# Cytochrome c Snr1 (snr1), Pseudomonas aeruginosa

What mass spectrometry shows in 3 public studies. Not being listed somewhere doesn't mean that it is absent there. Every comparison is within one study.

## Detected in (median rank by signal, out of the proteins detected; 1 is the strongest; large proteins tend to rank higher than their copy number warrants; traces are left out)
- pellicle biofilm; rank 150 of 1800 (1 study)
- cultured cells; rank 1700 of 4400 (1 study)

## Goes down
- nutrient-replete growth vs 48 h nitrogen starvation, in Pseudomonas aeruginosa UCBPP-PA14 cells in MOPS minimal medium: 13× (n=4)
- 10 µM D3 vs DMSO, in Pseudomonas aeruginosa PAO1 cells: 1.7× (n=4)